Rattus norvegicus Galnt10 (Polypeptide N-acetylgalactosaminyltransferase 10)

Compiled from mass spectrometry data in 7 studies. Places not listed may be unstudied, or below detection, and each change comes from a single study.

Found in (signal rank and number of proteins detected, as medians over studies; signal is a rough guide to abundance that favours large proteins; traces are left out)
submandibular gland | rank 2400 of 4700 (1 study)
bone marrow mesenchymal stromal cells | rank 3900 of 7300 (1 study)
neurointermediate lobe of pituitary | rank 4600 of 7800 (1 study)
glomerulus | rank 4200 of 6200 (1 study)
INS-1E cells | rank 6000 of 10000 (1 study)

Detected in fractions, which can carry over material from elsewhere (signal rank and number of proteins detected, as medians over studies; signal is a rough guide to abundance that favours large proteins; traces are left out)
L6 myoblasts, membranes | rank 690 of 6200 (1 study)

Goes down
thapsigargin 200 nM (16 h) vs untreated — rat INS-1E insulinoma cells — 1.8x (n=2)
thapsigargin 200 nM (24 h) vs untreated — rat INS-1E insulinoma cells — 1.9x (n=2)
1 day of differentiation vs undifferentiated myoblasts — membrane-enriched fraction of rat L6 myoblast cell line differentiated into myotubes — 1.4x (n=3)
3 days of differentiation vs undifferentiated myoblasts — membrane-enriched fraction of rat L6 myoblast cell line differentiated into myotubes — 2.1x (n=3)
7-day myotubes vs undifferentiated myoblasts — membrane-enriched fraction of rat L6 myoblast cell line differentiated into myotubes — 3.4x (n=3)